== Pseudomonas putida PP_4364 – Anti-sigma F factor antagonist, putative [Q88ET9] ==

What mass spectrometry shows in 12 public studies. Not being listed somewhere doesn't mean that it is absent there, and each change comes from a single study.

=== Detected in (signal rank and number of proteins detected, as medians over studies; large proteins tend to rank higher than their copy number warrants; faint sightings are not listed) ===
cultured cells: no. 960 of 2000 (12 studies, middle half 810 to 1100)

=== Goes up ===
fleQ deletion vs parent strain [engineered Pseudomonas putida KT2440 strain 2162 cells]: 1.8-fold (n=4)
1 g/L isoprenol vs glucose [Pseudomonas putida KT2440 wild-type cells carrying plasmid pTE518]: 1.9-fold (n=2)
2 g/L isoprenol vs glucose [Pseudomonas putida KT2440 wild-type cells carrying plasmid pTE518]: 1.7-fold (n=2)
24 h vs 8 h in deepwell plates [Pseudomonas putida KT2440 engineered strain 2595]: 1.6-fold (n=3)
48 h vs 8 h in deepwell plates [Pseudomonas putida KT2440 engineered strain 2595]: 1.5-fold (n=3)
24 h vs 8 h in tubes [Pseudomonas putida KT2440 engineered strain 2595]: 1.6-fold (n=3)

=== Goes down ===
gacA deletion vs parent strain [engineered Pseudomonas putida KT2440 strain 2162 cells]: quantified only in parent 2162 (n=4)
L-malate added to D-alanine vs D-alanine alone [engineered Pseudomonas putida KT2440 strain grown in M9 minimal medium]: 11-fold (n=3)
CRISPRi PP_0368+PP_0751+PP_0813 vs control strain [Pseudomonas putida KT2440 CRISPRi strains engineered for isoprenol production]: 6.5-fold (n=3)
CRISPRi PP_0751+PP_0815+PP_4189 vs control strain [Pseudomonas putida KT2440 CRISPRi strains engineered for isoprenol production]: 2.3-fold (n=3)
CRISPRi PP_0751+PP_4191 vs control strain [Pseudomonas putida KT2440 CRISPRi strains engineered for isoprenol production]: 3.2-fold (n=3)
CRISPRi PP_0813+PP_0814+PP_0815 vs control strain [Pseudomonas putida KT2440 CRISPRi strains engineered for isoprenol production]: 1.6-fold (n=3)